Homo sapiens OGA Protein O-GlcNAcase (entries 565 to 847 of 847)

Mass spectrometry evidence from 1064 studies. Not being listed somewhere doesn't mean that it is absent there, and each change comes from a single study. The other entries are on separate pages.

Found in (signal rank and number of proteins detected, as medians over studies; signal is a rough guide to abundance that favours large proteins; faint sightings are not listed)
iPSC-derived microglia; no. 3000 of 6700 (2 studies, 2400 to 3700)
SCC61 cells; no. 2100 of 3300 (1 study)
KG-1 cells; no. 2900 of 6000 (1 study)
coronary artery smooth muscle cells; no. 2200 of 3600 (2 studies, 1900 to 2500)
Kasumi-1 cells; no. 2500 of 4500 (3 studies, 1100 to 3200)
pelvis bone marrow; no. 2800 of 5500 (1 study)
MO3.13 cells; no. 2100 of 3200 (1 study)
T cells; no. 2400 of 4000 (5 studies, 1400 to 3400)
endometrium; no. 2400 of 4000 (1 study)
induced regulatory T cells; no. 2200 of 3500 (1 study)
germinal vesicle oocytes; no. 2900 of 6000 (1 study)
OCI-AML2 cells; no. 2700 of 5200 (2 studies, 1900 to 3600)
teratoma; no. 2200 of 3400 (1 study)
SK-OV-3 cells; no. 2600 of 4900 (1 study)
HPB-ALL cells; no. 2200 of 3200 (1 study)
HL-60 cells; no. 2900 of 5700 (3 studies, 1300 to 3200)
blastocyst; no. 2900 of 5800 (1 study)
OVCAR-3 cells; no. 3600 of 8700 (2 studies, 2800 to 4300)
kidney organoids; no. 2300 of 3500 (1 study)
hematopoietic stem cells; no. 2300 of 3500 (1 study)
HLE-B3 cells; no. 2600 of 4600 (1 study)
HepG2 cells; no. 3200 of 7000 (16 studies, middle half 2700 to 3700)
Huh7 cells (Homo sapiens with SARS coronavirus); no. 3100 of 6500 (1 study)
peripheral blood leukemia cells; no. 2900 of 5600 (3 studies, 2700 to 3600)
kidney cortex; no. 3100 of 6200 (1 study)
RH36 cells; no. 2500 of 4300 (1 study)
SKM-1 cells; no. 3000 of 6000 (1 study)
143B cells; no. 2600 of 4500 (1 study)
high-grade glioma; no. 2700 of 4600 (1 study)
left atrium; no. 2800 of 5300 (1 study)
Caco-2 cells (Homo sapiens with Severe acute respiratory syndrome coronavirus 2); no. 2800 of 5100 (4 studies, 2300 to 3300)
iPSC-derived cardioids; no. 2700 of 4600 (1 study)
colon organoids; no. 2300 of 3300 (3 studies, 1500 to 2600)
Huh7 xenograft tumor (Homo sapiens with Mus musculus); no. 2600 of 4400 (1 study)
EOL-1 cells; no. 3000 of 5900 (1 study)
colon mucosa; no. 2800 of 4900 (1 study)
pleura; no. 3000 of 5500 (1 study)
CD4+ T cells; no. 3500 of 7700 (2 studies, 1700 to 5300)
intermediate monocytes; no. 2500 of 4100 (1 study)
Jurkat cells; no. 3200 of 6700 (12 studies, middle half 2600 to 4000)
exocrine pancreas parenchyma; no. 3100 of 5900 (1 study)
jejunal enteroids; no. 3300 of 6700 (1 study)
iPSC-derived podocytes; no. 2300 of 3400 (1 study)
CCRF-CEM cells; no. 2400 of 3600 (1 study)
metastatic pancreatic ductal adenocarcinoma tumor; no. 3300 of 7000 (1 study)
right atrial appendage; no. 2500 of 3900 (1 study)
neuroblastoma cells; no. 2500 of 3800 (1 study)
interventricular septum; no. 3000 of 5400 (1 study)
synovial membrane; no. 3400 of 7000 (1 study)
Burkitt lymphoma tumor; no. 2800 of 4900 (1 study)
MD55A3 cells; no. 3600 of 7700 (1 study)
D283 Med cells; no. 4000 of 9600 (1 study)
VL-17A cells; no. 3200 of 6100 (1 study)
PLB-985 cells; no. 3200 of 5900 (1 study)
hepatic stellate cells; no. 3300 of 6400 (1 study)
SIG-M5 cells; no. 3200 of 5800 (1 study)
UT-7 cells; no. 3200 of 5900 (1 study)
BT-20 cells; no. 3800 of 8100 (1 study)
CD34+ bone marrow cells; no. 2700 of 4100 (1 study)
proximal tubular epithelial cells; no. 3400 of 6400 (1 study)
ML-2 cells; no. 3200 of 5800 (1 study)
PEO1 cells; no. 3400 of 6300 (1 study)
OCI-AML5 cells; no. 3300 of 5900 (1 study)
induced hepatocytes; no. 3300 of 5900 (1 study)
temporal artery; no. 2800 of 4200 (1 study)
acute myeloid leukemia cells; no. 2800 of 4300 (1 study)
oral squamous cell carcinoma; no. 2900 of 4600 (1 study)
KG-1a cells; no. 3300 of 6000 (1 study)
Huh7 cells (Homo sapiens with Severe acute respiratory syndrome coronavirus 2); no. 3300 of 5900 (2 studies, 2600 to 4000)
BeWo b30 cells; no. 2800 of 4000 (1 study)
urinary bladder; no. 2900 of 4600 (1 study)
AML blasts; no. 3400 of 5800 (2 studies, 3100 to 3700)
SK-N-SH cells (Homo sapiens with Severe acute respiratory syndrome coronavirus 2); no. 3100 of 4600 (1 study)
Mono-Mac-6 cells; no. 3500 of 6000 (1 study)
hepatocytes; no. 3100 of 4700 (2 studies, 2600 to 3600)
microglia; no. 3900 of 7200 (1 study)
Calu-3 cells; no. 4000 of 7400 (2 studies, 3700 to 4200)
SKOV3-IP1 cells; no. 3700 of 6300 (1 study)
2-cell embryo; no. 3600 of 6100 (1 study)
HFF-1 cells (Homo sapiens with Human betaherpesvirus 5); no. 3300 of 5100 (1 study)
pancreatic stroma; no. 3400 of 5300 (1 study)
cultured adipocytes; no. 3800 of 6000 (1 study)
soleus muscle; no. 3700 of 5800 (1 study)
A549-ACE2 cells (Homo sapiens with Severe acute respiratory syndrome-related coronavirus); no. 3700 of 5700 (1 study)
MM6 cells; no. 3900 of 5900 (1 study)
PL-21 cells; no. 3900 of 5700 (1 study)
ME-1 cells; no. 3900 of 5800 (1 study)
OV231 cells; no. 4400 of 7200 (1 study)
SU.86.86 cells; no. 4700 of 7900 (1 study)
N/TERT-1 keratinocytes; no. 4500 of 6900 (1 study)

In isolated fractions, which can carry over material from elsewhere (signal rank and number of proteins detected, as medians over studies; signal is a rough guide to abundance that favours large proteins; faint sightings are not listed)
fibroblasts, cytosol; no. 350 of 6100 (1 study)
fibroblasts, cytosol (Homo sapiens with Murine respirovirus); no. 370 of 5900 (1 study)
HEK293T cells, gel filtration complex fractions; no. 220 of 1500 (1 study)
LNCaP cells, extracellular vesicles; no. 440 of 3800 (1 study)
iPSC-derived motor neurons, synaptosomes; no. 500 of 3300 (1 study)
fetal cortex cerebroids, insoluble extracellular matrix fraction; no. 490 of 2500 (1 study)
HEK293 cells, cytosol; no. 700 of 3500 (1 study)
angular gyrus, Sarkosyl-soluble fraction; no. 820 of 4000 (1 study)
fetal cortex cerebroids, soluble ECM fraction; no. 700 of 2800 (1 study)
HCT116 cells, cytoplasm; no. 720 of 3000 (2 studies, 500 to 950)
fetal cortex cerebroids, cellular CHAPS-soluble fraction; no. 720 of 2700 (1 study)
HBEC34-KT cells, culture medium; no. 1000 of 5000 (1 study)
PC-3 cells, extracellular vesicles; no. 880 of 3600 (1 study)
cerebral cortex, synaptoneurosomes; no. 1100 of 5400 (1 study)
Expi293F cells, extracellular vesicles; no. 820 of 2900 (1 study)
K562 cells, NP-40-soluble fraction; no. 1100 of 5400 (1 study)
naive pluripotent stem cells, chromatin; no. 1200 of 5600 (1 study)
engineered vascular tissue, soluble extract; no. 1500 of 8100 (1 study)
iPSC-derived cortical neurons, insoluble fraction; no. 970 of 3200 (1 study)
foreskin fibroblasts, cytoplasm; no. 1400 of 5900 (1 study)
angular gyrus, sarkosyl-insoluble fraction; no. 1600 of 7500 (1 study)
spinal cord, synaptoneurosomes; no. 1400 of 5500 (1 study)
HEK293F cells, cytoplasm; no. 1400 of 5700 (1 study)
engineered vascular tissue, ECM-enriched extract (guanidine); no. 1700 of 7800 (1 study)

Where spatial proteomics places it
cytosol; U2OS cells, Flp-In 293 cells, HEK293 cells, SGBS adipocytes, SGBS preadipocytes, iNeurons, iPSC-CMs, CFBE41o- cells, A549 cells

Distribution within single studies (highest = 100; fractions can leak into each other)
HCC1187 cells 100, BT-549 cells 87, MCF7 cells 86, HCC1569 cells 69, down to SK-BR-3 cells 48
BT-549 cells 100, SUM185PE cells 78, MDA-MB-231 cells 71, HCC2157 cells 53, down to HCC1937 cells 40
cortical neurons 100, induced pluripotent stem cells 61, neural progenitor cells 34
RS4;11 cells 100, SD-1 cells 76, HEL92.1.7 cells 76, SET-2 cells 74, down to MM1 cells 12
A375 cells 100, RPMI-7951 cells 65, G-361 cells 49, SH-4 cells 44, down to SK-MEL-1 cells 20
COR-L24 cells 100, KYSE-270 cells 30, TT cells 27, SU.86.86 cells 10
embryonic stem cells 100, 2102Ep cells 88, foreskin fibroblasts 44
HEK293T cells 100, CAL-33 cells 63, SK-N-AS cells 40, Jurkat cells 39
HCT116 cells 100, RPE1 cells 76, HEK293T cells 63, U2OS cells 45
SNU-387 cells 100, HLF cells 91, HLE cells 89, PH5CH hepatocytes 70, down to Hep3B cells 6
NCI-H1975 cells 100, BLM cells 54, K562 cells 53, SK-MEL-2 cells 52, down to Jurkat cells 12
PANC-1 cells 100, MIA PaCa-2 cells 88, Panc 10.05 cells 81, HPAC cells 71, down to SW1990 cells 47
SNU-387 cells 100, HLF cells 91, HLE cells 90, PH5CH-LTm cells 73, down to Hep3B cells 6
NCI-H1975 cells culture medium 100, NCI-H23 cells culture medium 52, NCI-H1437 cells culture medium 48
astrocytes membranes 100, GIN31 cells membranes 46, GIN28 cells membranes 44, GIN8 cells membranes 33
ES-2 cells 100, OVSAHO cells 97, A2780 cells 92, CaOV3 cells 75, down to JHOC-5 cells 38
fractions of neural stem cells: cytosol 100, whole 78, nucleus 17
MOLM-16 cells 100, K562 cells 64, NOMO-1 cells 43
BT-549 cells 100, MDA-MB-231 cells 44, MCF10A cells 22
fractions of HEK293T cells: whole 100, microsomes 54, REEP5-positive ER membrane vesicles 46
fractions of HEK293T cells: whole 100, microsomes 61, SEC61b-positive ER membrane vesicles 51
fractions of MDA-MB-231 cells: small extracellular vesicles 100, blebbisomes 82, motile vesicles 76, large extracellular vesicles 43

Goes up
human 22Rv1 prostate cancer cells | PeS-9 (4 µM, 48 h) vs DMSO vehicle | 1.6x (n=3)
human A375 melanoma cells | 6-thioguanine vs untreated, in parental cells | 4.1x (n=3, technical repeats)
surgically resected breast tissue from patients with triple-negative breast cancer | triple-negative breast tumor vs matched adjacent non-tumor tissue | 1.7x (n=9)
human BT-549 breast cancer cells vs human MCF-10A breast epithelial cells | BT-549 triple-negative breast cancer cells vs non-tumorigenic MCF-10A cells | 4.6x (n=9)
human BxPC-3 pancreatic ductal adenocarcinoma cells | RS-35d (20 µM, 24 h) vs DMSO vehicle | 1.8x (n=3)
human CHLA-10 Ewing sarcoma cells with doxycycline-inducible EWSR1-FLI1 shRNA | doxycycline-induced EWSR1-FLI1 knockdown vs untreated | 1.7x (n=3)
cortical neurons differentiated from human induced pluripotent stem cells vs neural progenitor cells differentiated from human induced pluripotent stem cells | neurons vs neural progenitor cells | 2.9x (n=6)
10-week cortical organoids differentiated from human induced pluripotent stem cells vs human induced pluripotent stem cells (UCLiOO017-A-1 line) | cortical organoids (IDMA medium) vs undifferentiated iPSCs | 1.6x (n=3)
human neural stem cells differentiated in culture for 14 days vs human neural stem cells in culture | 14 days of differentiation (PBS) vs undifferentiated | 1.5x (n=3)
patient-derived GNS166 glioma stem cells cultured as adherent neural stem cell cultures | 5 µM FRB56 vs untreated | 1.6x (n=4)
human HAP1 cells | NUP58 hypomorphic mutant clones vs empty vector control, both early passage | 1.5x (n=3)
human HEK293 cells | MRPS27 knockout vs wild type | 2.3x (n=4)
extracellular vesicles from human HEK-293T cells | TSPAN3 overexpression vs CD63 overexpression | 2.2x (n=3)
human HEK293T cells | MG132 vs DMSO in complete medium | 1.9x (n=4)
human HEK293T cells | MG132 vs DMSO in cysteine-free medium | 1.9x (n=4)
human hematopoietic stem cells cultured ex vivo | day 11 vs day 7 of culture | 3.8x (n=4)
hepatic progenitor cells (day 9 of differentiation) derived from human embryonic stem cells | HNF4A DNA-binding domain deletion vs wild type, at day 9 | 1.5x (n=4)
immature hepatocytes (day 16 of differentiation) derived from human embryonic stem cells | HNF4A DNA-binding domain deletion vs wild type, at day 16 | 1.6x (n=4)
human HT-29 colorectal adenocarcinoma cells | 25 µM mitragynine (24 h) vs DMSO vehicle | 4.1x (n=5)
human HT-29 colorectal adenocarcinoma cells | 50 µM mitragynine (24 h) vs DMSO vehicle | 3.1x (n=5)
human hiPSC-derived Ngn2-induced neurons vs human hiPSCs | Ngn2-induced neurons (18 days) vs hiPSCs | 2.6x (n=2)
H9 human embryonic stem cells differentiating into induced neurons by NGN2 induction | day 4 vs day 0 of neuronal differentiation | 1.8x (n=2)
H9 human embryonic stem cells differentiating into induced neurons by NGN2 induction | day 6 vs day 0 of neuronal differentiation | 2.1x (n=2)
H9 human embryonic stem cells differentiating into induced neurons by NGN2 induction | day 8 vs day 0 of neuronal differentiation | 2.4x (n=2)
H9 human embryonic stem cells differentiating into induced neurons by NGN2 induction | day 10 vs day 0 of neuronal differentiation | 2.5x (n=2)
H9 human embryonic stem cells differentiating into induced neurons by NGN2 induction | day 12 vs day 0 of neuronal differentiation | 2.5x (n=2)
human iPSC-derived NGN2-induced glial-free excitatory neurons (igNeurons) differentiated from iPSCs | 9 days of differentiation vs undifferentiated iPSCs | 2.6x (n=3)
human iPSC-derived NGN2-induced glial-free excitatory neurons (igNeurons) differentiated from iPSCs | day 40 neurons vs undifferentiated iPSCs | 2.7x (n=3)
human induced pluripotent stem cells 201B7 vs human dermal fibroblasts HDF1388 in culture | iPSC 201B7 vs parental dermal fibroblasts | 2.7x (n=3)
macrophages differentiated from human induced pluripotent stem cells | IFNγ plus LPS (48 h) vs untreated | 1.5x (n=3)
macrophages differentiated from human induced pluripotent stem cells | IFNγ plus LPS vs IL-4 (48 h) | 1.9x (n=3)
human K029A melanoma cells | chronic BRAF-inhibitor resistant vs parental, both DMSO-treated | 2.3x (n=3)
lysosomes isolated by Lyso-IP from human K562 CRISPRi cells (total lysosomal extract) | ATP6V1E1 knockdown vs non-targeting control | 1.9x (n=3)
human KGN granulosa tumor cells | PUM2 siRNA vs non-targeting siRNA | 1.5x (n=3)
kidney organoids differentiated from human induced pluripotent stem cells | day 34 vs day 22 of differentiation | 2.1x (n=3)
human LUHMES cells differentiated towards neurons in culture | day 15 of differentiation vs day 0, wild type | 2.8x (n=3)
cytosolic fraction of human MB135 myoblasts with inducible PABPN1 Ala16 | doxycycline-induced expanded PABPN1 (Ala16) vs vehicle | 1.8x (n=3)
human MCF-7 breast cancer cells | human plasma-like medium vs conventional DMEM, both in 2D culture | 2x (n=4)
human MDA-MB-231 triple-negative breast cancer cells | TR-57 (150 nM, 48 h) vs DMSO vehicle | 1.5x (n=11)
human MDA-MB-231 breast cancer cells vs human MCF-10A breast epithelial cells | MDA-MB-231 triple-negative breast cancer cells vs non-tumorigenic MCF-10A cells | 2x (n=9)
human MDA-MB-231 triple-negative breast cancer cells | radioresistant vs parental (radiosensitive) | 1.5x (n=3)
primary human myotubes differentiated in culture from skeletal muscle myoblasts in serum-free medium | day 10 vs day 1 of differentiation, without IGF1 | 1.6x (n=4)
primary human myotubes differentiated in culture from skeletal muscle myoblasts in serum-free medium | day 10 vs day 1 of differentiation, with IGF1 | 2.4x (n=4)
human NB1 neuroblastoma cells | ALKAL2 with lorlatinib vs ALKAL2 alone, 24 h | 1.3x (n=2)
3D neural stem cell spheroids derived from human SBAD2 iPSCs by neural induction vs human SBAD2 induced pluripotent stem cells | day 21 neural stem cells vs day 0 iPSCs | 2.5x (n=5)
formalin-fixed paraffin-embedded pancreas tissue from people | acinar cell carcinoma vs normal | 1.9x (n=9)
formalin-fixed paraffin-embedded pancreas tissue from people | pancreatoblastoma vs normal | 2.8x (n=9)
human PaTu-8902 pancreatic cancer cells | 5 uM brequinar (7 days) vs DMSO | 1.4x (n=3)
human ReNcell neural stem cells differentiated into neurons | day 3 vs day 0 of neuronal induction, 3D culture | 1.6x (n=2)
human ReNcell neural stem cells differentiated into neurons | day 8 vs day 0 of neuronal induction, 3D culture | 1.5x (n=2)
human ReNcell neural stem cells differentiated into neurons | day 18 vs day 0 of neuronal induction, 3D culture | 1.3x (n=2)
primary human retinal endothelial cells | miR-143 mimic vs scrambled control miRNA | 2.4x (n=4)
in vitro differentiated human SGBS adipocytes | 10 µM TBBPA vs DMSO (8 days) | 1.8x (n=4)
in vitro differentiated human SGBS adipocytes | 10 µM TCBPA vs DMSO (8 days) | 1.8x (n=4)
human SH-SY5Y neuroblastoma cells | differentiated vs undifferentiated, wild type | 4.6x (n=3)
human SH-SY5Y neuroblastoma cells | retinoic acid then retinoic acid plus TPA in 10% FBS for 6 days vs undifferentiated | 1.5x (n=3)
human SH-SY5Y neuroblastoma cells | retinoic acid in 3% FBS for 6 days vs undifferentiated | 1.5x (n=3)
human SH-SY5Y neuroblastoma cells | differentiation for 10 days vs undifferentiated, wild type | 2.1x (n=3)
full-thickness skin biopsies from leg wounds of healthy older adults | 2 days after wounding vs 1 day after wounding | 1.4x (n=14)
full-thickness skin biopsies from leg wounds of healthy older adults | 7 days after wounding vs 1 day after wounding | 1.4x (n=14)
human SW1222 colorectal cancer cells | hypoxia vs normoxia, both at pH 6.4 | 1.6x (n=3)
human naive pluripotent stem cells differentiated in 2D culture toward trophectoderm | 2% DMSO vs N2B27 medium without DMSO | 1.7x
human U-2 OS osteosarcoma cells | CPSF6 knockdown vs non-silencing control, both at 37 °C | 1.5x (n=4)
human U-2 OS osteosarcoma cells | CPSF6 knockdown vs non-silencing control, both at 39 °C | 1.7x (n=4)
human VL-17A cells (HepG2 derivative overexpressing alcohol dehydrogenase and CYP2E1) | 100 mM ethanol for 48 h vs untreated | 2.1x (n=5)

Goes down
human A1847 ovarian cancer cells | thalidomide-degrader-resistant vs parental | 1.5x (n=4)
human A375 melanoma cells | CR-1-31-B (10 nM, 36 h) vs DMSO | 2x (n=4)
BRAF-inhibitor-resistant human A375R melanoma cells selected with PLX4032 | CR-1-31-B (10 nM, 36 h) vs DMSO | 1.9x (n=4)
human bone marrow-derived mesenchymal stromal cells expanded in culture | adipogenic differentiation (14 days) vs undifferentiated | 3.3x (n=5)
10-week cortical organoids differentiated from human induced pluripotent stem cells vs human induced pluripotent stem cells (UCLiOO017-A-1 line) | cortical organoids (BrainPhys medium) vs undifferentiated iPSCs | 1.8x (n=3)
cultured human cells | STM METTL3 inhibitor vs DMSO | 1.3x (n=4)
human HEK-293 cells with a doxycycline-inducible GFP-TDP-43 wild type transgene | doxycycline induction of GFP-TDP-43 wild type vs uninduced | 2.2x (n=4)
human induced pluripotent stem cells undergoing hepatogenic differentiation | day 12 of hepatogenic differentiation vs day 0 undifferentiated | 2.2x (n=4)
human induced pluripotent stem cells undergoing hepatogenic differentiation | day 12 of HC3X differentiation vs day 0 undifferentiated | 2.6x (n=4)
human HFF-1 foreskin fibroblasts | HCMV infection (72 h) vs mock, in wild-type cells | 1.5x (n=4)
human HMC3 microglial cells | narciclasine (24 h) vs DMSO | 1.5x (n=3)
human iPSC-derived cardiomyocytes | day 60 vs day 5 of maturation, wild type | 2.1x (n=3)
human iPSC-derived cardiomyocytes | day 60 vs day 5 of maturation, cTnC D65A mutant | 3.6x (n=3)
human induced pluripotent stem cells differentiated into keratinocytes in culture | day 17 of differentiation vs day 0 | 1.7x (n=5)
human KOLF2.1J iPSCs differentiated into neurons in culture | day 7 of neuronal differentiation vs undifferentiated iPSCs | 2.3x (n=5)
human KOLF2.1J iPSCs differentiated into neurons in culture | day 10 of neuronal differentiation vs undifferentiated iPSCs | 1.6x (n=5)
human Ff-I01 iPSCs differentiated into hepatocyte-like cells in 2D culture | day 4 of differentiation vs day 0 iPSCs | 1.6x (n=2)
human Ff-I01 iPSCs differentiated into hepatocyte-like cells in 2D culture | day 7 of differentiation vs day 0 iPSCs | 1.5x (n=3)
human Ff-I01 iPSCs differentiated into hepatocyte-like cells in 2D culture | day 11 of differentiation vs day 0 iPSCs | 1.4x (n=3)
human Ff-I01 iPSCs differentiated into hepatocyte-like cells in 2D culture | day 13 of differentiation vs day 0 iPSCs | 1.9x (n=3); this study has 2 more such comparisons
human jejunal enteroids derived from adult stem cells | basal-out suspension culture vs Matrigel culture, both in differentiation medium for 6 days | 4.4x (n=4)
human jejunal enteroids derived from adult stem cells | apical-out suspension culture vs Matrigel culture, both in differentiation medium for 6 days | 1.8x (n=4)
human LNCaP prostate cancer cells vs human RWPE-1 benign prostate epithelial cells | LNCaP prostate cancer cells vs benign RWPE-1 cells, both in MEM | 1.6x (n=3)
human MCF7 breast cancer cells | tamoxifen-resistant (TAMR) vs parental, both serum-starved and unstimulated | 1.6x (n=3)
WHO grade I meningioma tumour tissue from patients | formalin-fixed paraffin-embedded vs fresh frozen preservation | 1.7x (n=8)
immortalized human skeletal muscle cells (7304.1 line) in differentiation medium vs immortalized human skeletal muscle cells (7304.1 line) in proliferation medium | differentiation medium vs proliferation medium | 1.6x (n=3)
neural progenitor cells differentiated from human induced pluripotent stem cells vs human induced pluripotent stem cells | neural progenitor cells vs pluripotent stem cells | 1.8x (n=6)
human PC3 prostate cancer cells vs human RWPE-1 benign prostate epithelial cells | PC3 prostate cancer cells vs benign RWPE-1 cells, both in MEM | 1.7x (n=3)
human RPE1 cells arrested in G1 with palbociclib | palbociclib alone (enlarged) vs palbociclib plus Torin1 for 6 days | 1.5x (n=3)
in vitro differentiated human SGBS adipocytes | rosiglitazone vs DMSO (8 days) | 1.8x (n=3)
human SH-SY5Y neuroblastoma cells infected with Trypanosoma cruzi | ST8Sia2 siRNA silencing vs transfection reagent alone, both infected with T. cruzi | quantified only in control (n=3)
human THP-1 cells | Semliki Forest virus infection vs mock | 2.1x (n=4)
human U1 promonocytic cells latently infected with HIV-1 | DON vs untreated | 1.5x (n=3)
human U1 promonocytic cells latently infected with HIV-1 | DON plus prostratin vs untreated | 1.5x (n=3)
human U251 glioblastoma cells under continuous temozolomide treatment | temozolomide for 6 days vs untreated | 1.5x (n=5)
human U937 promonocytic cells | DON vs untreated | 1.7x (n=3)
human U937 promonocytic cells | DON plus prostratin vs untreated | 1.7x (n=3)

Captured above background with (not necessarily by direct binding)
streptavidin pull-downs of biotinylated proteins from human HCT116 cells expressing endogenous miniTurbo fusions | TOM20-miniTurbo BioID vs CPT1A-miniTurbo BioID control | 3.9x (n=2)
streptavidin pull-downs of biotinylated proteins from human HEK293 DPP9 knockout Flp-In T-REx cells | HA-miniTurboID-DPP9 pull-down vs DPP9 knockout cells without bait | quantified only in mTB-DPP9 bait (n=3)
streptavidin pull-downs of biotinylated proteins from human HEK293 DPP9 knockout Flp-In T-REx cells | HA-miniTurboID-DPP9 S730A pull-down vs cells without bait, both with thapsigargin | 8.7x (n=2)
Strep affinity pull-downs from human HEK293T cells | TwinStrep-AMPK alpha1 pull-down vs vector control pull-down | 5.5x (n=3)
centrosome-bait immunoprecipitates from iPSC-derived human neural stem cells (day 15) | CDK5RAP2 pull-down vs no-antibody control, DMSO-treated | quantified only in CDK5RAP2 DMSO (n=4)
centrosome-bait immunoprecipitates from iPSC-derived human neural stem cells (day 15) | CDK5RAP2 pull-down vs no-antibody control, both nocodazole-treated | quantified only in CDK5RAP2 nocodazole (n=4)
centrosome-bait immunoprecipitates from iPSC-derived human neurons (day 40) | CDK5RAP2 pull-down vs no-antibody control | quantified only in CDK5RAP2 (n=4)
immunoprecipitates from human JJN3 myeloma cells | anti-DCAF1 pull-down vs IgG pull-down, VPR08 (300)-treated cells | 2.7x (n=3)
anti-FLAG pull-downs from human MDA-MB-231 cells | Flag-UBL3 pull-down vs Flag empty vector | quantified only in Flag-UBL3 (n=3)
anti-HSP27 immunoprecipitations from human PC-3 prostate cancer cells | HSP27 immunoprecipitation vs beads-only control | 2.2x (n=3)
streptavidin pull-downs from human SH-SY5Y cells stably expressing myc-APEX2-CCNF | APEX2-CCNF biotinylation with biotin-phenol vs without biotin-phenol | quantified only in with biotin-phenol (n=3)
anti-GFP pull-downs from human U2OS cells | GFP-FAM134B pull-down vs GFP alone | quantified only in FAM134B DMSO (n=3)
anti-telomere-factor ChIP pull-downs of crosslinked chromatin from human U2OS cells | TRF2 ChIP vs IgG ChIP | quantified only in TRF2 ChIP (n=4)
anti-TRF2 ChIP from crosslinked human U2OS cells vs anti-IgG ChIP from crosslinked human U2OS cells | TRF2 ChIP vs IgG ChIP | quantified only in TRF2 ChIP (n=4)
APEX2 proximity-labelling streptavidin pull-downs from human U2OS Flp-In T-REx cells expressing mitochondria-anchored FRB-FIS1 | APEX2-ULK1 wild type vs APEX2 alone, both tethered to mitochondria | 3.3x (n=3)

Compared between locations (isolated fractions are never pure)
Homo sapiens | embryonal carcinoma cells vs foreskin fibroblasts | 1.9x higher (n=3)
Homo sapiens CD4+ T cells | nucleus vs cytosol, resting cells | 4x lower (n=3)
Homo sapiens CD4+ T cells | membrane/organelle fraction vs cytosol, resting cells | 2.7x lower (n=3)
Homo sapiens | CD8+ T cells vs B cells | 2x lower (n=4)
cortical brain tissue of healthy adult humans | isolated cerebral vessels vs bulk cortical tissue | 5.7x lower (n=4)
Homo sapiens cultured cells | nucleus vs cytoplasm in mock-infected cells | 2.2x higher (n=4)
Homo sapiens | embryonic stem cells vs foreskin fibroblasts | 2.3x higher (n=3)
Homo sapiens | fibroblasts vs embryonic stem cells | 2.2x lower (n=3)
Homo sapiens | foreskin fibroblasts vs HS980 embryonic stem cells | 1.4x lower (n=3)
Homo sapiens HEK293F cells | nuclear fraction vs cytoplasmic fraction | 2.9x lower (n=4)
human HEK293T cells expressing cleavable epitope-tagged REEP5 | microsomes vs cell lysate | 1.8x lower (n=3)
human HEK293T cells expressing cleavable epitope-tagged SEC61b | microsomes vs cell lysate | 1.7x lower (n=3)
Homo sapiens | HepG2 cells vs PH5CH hepatocytes | 3.2x lower (n=3)
Homo sapiens | HUVECs vs iPSCs | 2x lower (n=3)
Homo sapiens | hiPS cells vs HEK293 cells, both carrying inducible KRAB-dCas9 | 2.2x higher (n=3)
Homo sapiens iPSC-derived cortical neurons | neurites vs somata, wild-type ZNF804A | 1.5x higher (n=5)
Homo sapiens | KURAMOCHI vs OVSAHO cells | 1.6x lower (n=6)
Homo sapiens | liver sinusoidal endothelial cells vs hepatocytes | 6.5x higher (n=3)
human neural stem cells | nucleus vs whole cell input | 3.8x lower (n=4)
human neural stem cells | nucleus vs cytosol | 5x lower (n=4)
Homo sapiens | fibroblast-like synoviocytes vs mesenchymal stromal cells | 1.7x lower (n=5)

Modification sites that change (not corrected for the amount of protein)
K157 acetylation (O60502): human HAP1 cells | HDAC3 knockout with catalytically inactive HDAC3 vs wild type | 1.3x lower (n=3)
S364 phosphorylation (O60502): differentiated human SGBS adipocytes at day 12 vs human SGBS preadipocytes | differentiated adipocytes (solvent) vs preadipocytes | 2x higher (n=4)
S485 phosphorylation (O60502): human PANC-1 pancreatic carcinoma cells | vvDD-IL2 vaccinia virus infection vs mock | 2.6x higher (n=4)
S915 phosphorylation (O60502): human PANC-1 pancreatic carcinoma cells | vvDD-IL2 vaccinia virus infection vs mock | 2.2x higher (n=4)
T709 phosphorylation (O60502): human BL-2 Burkitt lymphoma cells | 30 min anti-IgM stimulation vs unstimulated, both with DMSO solvent | 2.7x higher (n=2)
T709 phosphorylation (O60502): human WM239a melanoma cells stably expressing BRAF V600E | trametinib (1 µM, 2 h) vs DMSO | 2.2x lower (n=4)
T9 phosphorylation (O60502): human SU-DHL-4 cells | additional 10% serum (10 min) vs untreated | 31x higher (n=4)
Y805 phosphorylation (O60502): human PANC-1 pancreatic carcinoma cells | vvDD-IL2 vaccinia virus infection vs mock | 1.3x higher (n=4)